# Tc00.1047053509429.320 Cysteine peptidase, putative, Trypanosoma cruzi

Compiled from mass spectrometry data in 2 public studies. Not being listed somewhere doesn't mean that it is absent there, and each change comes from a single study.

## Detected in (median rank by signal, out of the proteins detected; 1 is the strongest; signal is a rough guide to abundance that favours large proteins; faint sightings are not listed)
epimastigotes: #230 of 7500 (1 study)
cultured cells: #140 of 1900 (1 study)
cultured cells: #220 of 1900 (1 study)
trypomastigotes: #440 of 3400 (1 study)
amastigotes: #1200 of 4700 (1 study)

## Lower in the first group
Trypanosoma cruzi CL Brener parasites | amastigote vs epimastigote stage | 6.9× (n=8)